# MAD1 Mitotic spindle checkpoint protein MAD1 in Arabidopsis thaliana

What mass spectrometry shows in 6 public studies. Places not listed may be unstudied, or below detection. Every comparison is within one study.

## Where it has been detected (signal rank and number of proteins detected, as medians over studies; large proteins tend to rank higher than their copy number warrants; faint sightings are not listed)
  seedling; #2000 of 5400 (3 studies, 590 to 2000)
  root; #4100 of 7300 (2 studies, 3700 to 4500)
  whole plant; #6000 of 10000 (1 study)

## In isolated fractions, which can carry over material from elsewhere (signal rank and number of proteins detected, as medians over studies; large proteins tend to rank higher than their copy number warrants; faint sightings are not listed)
  leaf nuclei, nuclear extract; #270 of 1600 (1 study)